**Proteins co-purifying with the PPP1CB-ALK fusion kinase in immortalized human astrocytes**

In this fusion, the ALK receptor tyrosine kinase domain is joined to the catalytic subunit of protein phosphatase 1 beta (PPP1CB), producing a constitutively active kinase found in some gliomas. The fusion was expressed in immortalized normal human astrocytes and affinity-purified. The co-purifying proteins were compared with purifications from empty-vector cells.

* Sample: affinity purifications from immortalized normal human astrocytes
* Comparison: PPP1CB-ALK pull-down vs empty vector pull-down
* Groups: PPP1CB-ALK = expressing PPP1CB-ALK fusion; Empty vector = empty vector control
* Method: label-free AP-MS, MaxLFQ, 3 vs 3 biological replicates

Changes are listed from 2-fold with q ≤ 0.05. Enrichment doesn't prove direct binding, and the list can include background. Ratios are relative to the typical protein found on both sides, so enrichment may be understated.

Of 1377 proteins tested, 47 were enriched.

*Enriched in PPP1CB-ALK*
* SHC1 – SHC-transforming protein 1	27-fold, 3/3 agree
* PPP1CB – Serine/threonine-protein phosphatase PP1-beta catalytic subunit	12-fold, 3/3 agree
* PPP1R7 – Protein phosphatase 1 regulatory subunit 7	9.5-fold, 3/3 agree
* CDC37 – Hsp90 co-chaperone Cdc37	6.3-fold, 3/3 agree
* POLR2B – DNA-directed RNA polymerase II subunit RPB2	4.4-fold, 3/3 agree
* SLC25A5 – ADP/ATP translocase 2	3.8-fold, 3/3 agree
* KANK2 – KN motif and ankyrin repeat domain-containing protein 2	3.7-fold, 3/3 agree
* NUMB – Protein numb homolog	3.6-fold, 3/3 agree
* TUBB – Tubulin beta chain	3.5-fold, 3/3 agree
* SEC16A – Protein transport protein Sec16A	3.5-fold, 3/3 agree
* TUBA1B – Tubulin alpha-1B chain	3.3-fold, 3/3 agree
* CEP135 – Centrosomal protein of 135 kDa	3.3-fold, 3/3 agree
* RABGAP1 – Rab GTPase-activating protein 1	3.1-fold, 3/3 agree
* DPP7 – Dipeptidyl peptidase 2	3-fold, 3/3 agree
* PLEKHA5 – Pleckstrin homology domain-containing family A member 5	3-fold, 3/3 agree
* CISD1 – CDGSH iron-sulfur domain-containing protein 1	3-fold, 3/3 agree
* SQSTM1 – Sequestosome-1	3-fold, 3/3 agree
* NQO2 – Ribosyldihydronicotinamide dehydrogenase [quinone]	2.9-fold, 3/3 agree
* DNAJA1 – DnaJ homolog subfamily A member 1	2.9-fold, 3/3 agree
* TUBB4B – Tubulin beta-4B chain	2.9-fold, 3/3 agree
* SLC25A3 – Solute carrier family 25 member 3	2.7-fold, 3/3 agree
* BAG2 – BAG family molecular chaperone regulator 2	2.7-fold, 3/3 agree
* RPL23 – Large ribosomal subunit protein uL14	2.7-fold, 3/3 agree
* CAD – Multifunctional protein CAD	2.6-fold, 3/3 agree
* DNAJB12 – DnaJ homolog subfamily B member 12	2.6-fold, 2/2 agree
* CDC42EP1 – Cdc42 effector protein 1	2.6-fold, 3/3 agree
* SDHB – Succinate dehydrogenase [ubiquinone] iron-sulfur subunit, mitochondrial	2.5-fold, 3/3 agree
* PFKFB3 – 6-phosphofructo-2-kinase/fructose-2,6-bisphosphatase 3	2.5-fold, 3/3 agree
* AKAP11 – A-kinase anchor protein 11	2.5-fold, 3/3 agree
* DNAJA2 – DnaJ homolog subfamily A member 2	2.5-fold, 3/3 agree
* UBXN1 – UBX domain-containing protein 1	2.4-fold, 3/3 agree
* H1-0 – Histone H1.0	2.4-fold, 3/3 agree
* RPS27 – Small ribosomal subunit protein eS27	2.3-fold, 3/3 agree
* ABLIM1 – Actin-binding LIM protein 1	2.3-fold, 3/3 agree
* SERPINB2 – Plasminogen activator inhibitor 2	2.3-fold, 3/3 agree
* VIM – Vimentin	2.3-fold, 3/3 agree
* POGLUT3 – Protein O-glucosyltransferase 3	2.2-fold, 3/3 agree
* BAG3 – BAG family molecular chaperone regulator 3	2.2-fold, 3/3 agree
* CAMK2D – Calcium/calmodulin-dependent protein kinase type II subunit delta	2.2-fold, 3/3 agree
* ASS1 – Argininosuccinate synthase	2.2-fold, 3/3 agree
* ATP5F1C – ATP synthase F(1) complex subunit gamma, mitochondrial	2.1-fold, 3/3 agree
* PPAT – Amidophosphoribosyltransferase	2.1-fold, 3/3 agree
* MAP7D3 – MAP7 domain-containing protein 3	2.1-fold, 3/3 agree
* SDHA – Succinate dehydrogenase [ubiquinone] flavoprotein subunit, mitochondrial	2-fold, 3/3 agree
* PHLDA2 – Pleckstrin homology-like domain family A member 2	2-fold, 3/3 agree

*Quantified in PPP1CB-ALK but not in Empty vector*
* ALK – ALK tyrosine kinase receptor	3/3 replicates
* SENP1 – Sentrin-specific protease 1	3/3 replicates

Enrichment of the ALK adaptor SHC1 points to active tyrosine-kinase signalling. PPP1R7, a regulatory partner of PP1 catalytic subunits, fits the phosphatase portion of the fusion. CDC37, the HSP90 co-chaperone that stabilizes many kinases, is also enriched; PPP1CB peptides may derive partly from the bait itself.